Homo sapiens ITFG2 – KICSTOR complex protein ITFG2

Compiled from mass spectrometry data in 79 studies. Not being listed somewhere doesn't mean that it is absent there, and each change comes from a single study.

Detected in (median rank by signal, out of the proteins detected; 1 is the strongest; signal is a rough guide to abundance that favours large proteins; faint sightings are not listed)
- QBI-293 cells [no. 290 of 7000 (1 study)]
- SK-MEL-28 cells [no. 3600 of 11000 (1 study)]
- placenta barrier model [no. 3300 of 7200 (1 study)]
- COR-L24 cells [no. 3600 of 8500 (1 study)]
- iPSC-derived midbrain progenitor cells [no. 3200 of 6700 (1 study)]
- Merkel cell carcinoma xenograft tumor (Homo sapiens with Mus musculus) [no. 4200 of 11000 (1 study)]
- SW620 cells [no. 3800 of 7900 (1 study)]
- MOLT-4 cells [no. 3100 of 5000 (1 study)]
- SW480 cells [no. 4100 of 8200 (2 studies, 3400 to 4700)]
- D283 Med cells [no. 4500 of 9600 (1 study)]
- T-REx-293 cells [no. 4400 of 8900 (1 study)]
- HCT116 cells [no. 5200 of 11000 (1 study)]
- SUM159PT cells [no. 4000 of 6400 (1 study)]
- TT cells [no. 4500 of 8100 (1 study)]
- retinal pigment epithelium [no. 4300 of 7100 (1 study)]
- 1321N1 cells [no. 5300 of 11000 (1 study)]
- IMR-90 cells [no. 4500 of 7500 (1 study)]
- lentoid bodies [no. 4900 of 8700 (1 study)]
- VCaP cells [no. 4400 of 7100 (1 study)]
- adrenal gland [no. 4400 of 6900 (2 studies, 4000 to 4800)]
- mobilized peripheral blood CD34+ cells [no. 4800 of 8300 (1 study)]
- RCC4 cells [no. 4200 of 6300 (1 study)]
- HFFF2 cells [no. 4300 of 6700 (1 study)]
- Jurkat cells [no. 4700 of 7600 (4 studies, 4100 to 4800)]
- MCF-7 cells [no. 4600 of 7400 (1 study)]
- LPS141 cells [no. 4400 of 6600 (1 study)]
- TEX cells [no. 4500 of 6800 (1 study)]
- HEK293 cells [no. 5100 of 8400 (8 studies, middle half 4700 to 5400)]
- KBM-7 cells [no. 4800 of 7500 (1 study)]
- LS180 cells [no. 5800 of 11000 (1 study)]
- Huh7 cells [no. 5800 of 11000 (1 study)]
- BLM cells [no. 4900 of 7700 (1 study)]
- leukemic stem/progenitor cells [no. 5000 of 7800 (1 study)]
- medulloblastoma [no. 4800 of 7200 (1 study)]
- kidney tubular epithelial cells [no. 5500 of 9200 (1 study)]
- Ewing sarcoma cells [no. 4900 of 7300 (1 study)]
- SK-N-BE(2) cells [no. 5000 of 7600 (1 study)]
- induced pluripotent stem cells [no. 5200 of 8100 (3 studies, 3900 to 5400)]
- BE(2)-C cells [no. 5000 of 7400 (1 study)]
- BT-549 cells [no. 4800 of 7000 (1 study)]
- T47D cells [no. 4800 of 6900 (1 study)]
- MV4-11 cells [no. 5000 of 7400 (1 study)]
- SW1463 cells [no. 5400 of 8600 (1 study)]
- H441 cells [no. 5200 of 7600 (1 study)]
- MD55A3 cells [no. 5200 of 7700 (1 study)]
- SH-SY5Y cells [no. 5800 of 9400 (3 studies, 5400 to 5800)]
- foreskin fibroblasts [no. 5600 of 8800 (1 study)]
- HEK293T cells [no. 5600 of 8600 (3 studies, 4300 to 6600)]
- Flp-In T-REx 293 cells [no. 5600 of 8300 (1 study)]
- embryoid bodies [no. 5900 of 8900 (1 study)]
- HT-29 cells [no. 6100 of 9400 (2 studies, 5900 to 6300)]
- embryonic stem cells [no. 6100 of 9200 (2 studies, 5700 to 6400)]
- lung [no. 6300 of 9800 (2 studies, 6100 to 6500)]
- PANC-1 cells [no. 5900 of 8600 (1 study)]
- lymphoma cell lines [no. 6100 of 9100 (1 study)]
- MDA-MB-468 cells [no. 7100 of 11000 (1 study)]
- colorectal tumor [no. 7000 of 10000 (1 study)]

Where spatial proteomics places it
- cytosol (UniProt gives lysosome) [SGBS adipocytes, iNeurons]
- lysosome [HEK293 cells]

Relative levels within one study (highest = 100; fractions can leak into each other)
- ALL-PO cells 100, MOLT-3 cells 83, MOLT-4 cells 81, Jurkat cells 68, down to MHH-CALL-3 cells 39
- COR-L24 cells 100, TT cells 55, SU.86.86 cells 10, KYSE-270 cells 4

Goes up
- human HCC827 lung adenocarcinoma cells | gefitinib-resistant HCC827/GR vs parental HCC827 | 1.7x (n=3)
- human HCT116 cells with auxin-inducible degron-tagged UPF1 | auxin-induced UPF1 depletion (12 h) vs DMSO | 2.5x (n=3)
- human HCT116 cells with auxin-inducible degron-tagged UPF1 | auxin-induced UPF1 depletion (15 h) vs DMSO | 2.5x (n=5)
- human HCT116 cells with auxin-inducible degron-tagged UPF1 | auxin-induced UPF1 depletion (18 h) vs DMSO | 2.4x (n=5)
- human HCT116 cells with auxin-inducible degron-tagged UPF1 | auxin-induced UPF1 depletion (24 h) vs DMSO | 3x (n=4)
- human HEK cells with inducible His-tagged SPG7 | doxycycline-induced SPG7 E409Q vs uninduced (DMSO) | 1.7x (n=5)
- H9 human embryonic stem cells differentiating into induced neurons by NGN2 induction | day 8 vs day 0 of neuronal differentiation | 1.9x (n=2)
- H9 human embryonic stem cells differentiating into induced neurons by NGN2 induction | day 10 vs day 0 of neuronal differentiation | 1.5x (n=2)
- PMA-differentiated human THP-1 macrophages | MVA infection (12 h) vs mock-infected (12 h) | 1.4x (n=2)
- PMA-differentiated human THP-1 macrophages | MVA infection with cytosine arabinoside (12 h) vs mock-infected (12 h) | 1.5x (n=2)

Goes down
- primary B cells isolated from human peripheral blood and cultured | EBV infection (2 days) vs uninfected | 1.5x (n=3)
- primary B cells isolated from human peripheral blood and cultured | EBV infection (4 days) vs uninfected | 1.6x (n=3)
- primary B cells isolated from human peripheral blood and cultured | EBV infection (7 days) vs uninfected | 1.5x (n=3)
- primary B cells isolated from human peripheral blood and cultured | EBV infection (14 days) vs uninfected | 1.5x (n=3)
- primary B cells isolated from human peripheral blood and cultured | EBV infection (28 days) vs uninfected | 1.5x (n=3)
- human HEK293T cells | chronic heat stress 39 °C for 4 days vs 37 °C, wild type | 1.6x (n=3)
- human HEK293T cells | chronic heat stress 39 °C for 1 day vs 37 °C, Hsp90α knockout | 1.8x (n=3)
- human HEK293T cells | chronic heat stress 39 °C for 4 days vs 37 °C, Hsp90α knockout | 3.1x (n=3)
- human HEK293T cells | chronic heat stress 39 °C for 4 days vs 37 °C, Hsp90β knockout | 1.9x (n=3)
- human HMC3 microglial cells | Torin2 (24 h) vs DMSO | 1.6x (n=3)
- proliferative early-passage human IMR90 lung fibroblasts | DMAG-17 (3 days) vs untreated | 3.2x (n=3)
- human iPSC-derived (KOLF2.1J) neurons differentiated for 21 days | HSV-1 (MOI 1, 5 days) vs mock infection | 1.7x (n=3)
- human Ff-I01 iPSCs differentiated into hepatocyte-like cells in 2D culture | day 7 of differentiation vs day 0 iPSCs | 2.1x (n=3)
- human Ff-I01 iPSCs differentiated into hepatocyte-like cells in 2D culture | day 9 of differentiation vs day 0 iPSCs | 2.1x (n=3)
- human PaTu-8902 pancreatic cancer cells | 5 uM brequinar (24 h) vs DMSO | 1.4x (n=3)
- human ReNcell neural stem cells differentiated into neurons | day 3 vs day 0 of neuronal induction, 2D culture | 1.3x (n=2)
- human induced pluripotent stem cell-derived retinal pigment epithelium monolayers | 48 h after enzymatic dissociation vs undissociated monolayer | 1.3x (n=3)

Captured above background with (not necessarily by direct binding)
- anti-Strep pull-downs from human HEK293 Flp-In T-REx cells inducibly expressing SH-tagged bait | SH-SZT2 pull-down (starved) vs SH-GFP pull-down | 470x (n=6)
- APEX2 proximity-labelling streptavidin pull-downs from human HEK293 Flp-In T-REx cells | APEX2-ULK1 vs APEX2 alone, both with non-targeting siRNA | quantified only in APEX2-ULK1, control siRNA (n=3)

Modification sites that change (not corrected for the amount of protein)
- S104 phosphorylation (Q969R8): human cardiac myocytes (HCM) in culture | 10% serum (10 min) vs untreated | 110x higher (n=4)
- S104 phosphorylation (Q969R8): human HaCaT cells | 10% serum (10 min) vs untreated | 180x higher (n=4)
- S104 phosphorylation (Q969R8): human SW-480 colorectal adenocarcinoma cells | LB-100 (4 µM, 12 h) vs untreated | 2.2x lower (n=4)
- S220 phosphorylation (Q969R8): human NCI-H358 lung cancer cells | MRTX1257 (72 h) vs DMSO | 1.5x lower (n=4)
- S220 phosphorylation (Q969R8): human RPE-1 retinal pigment epithelial cells | kinase-dead DYRK1A(K188R)-SFB vs wild-type DYRK1A-SFB overexpression | 1.4x higher (n=4)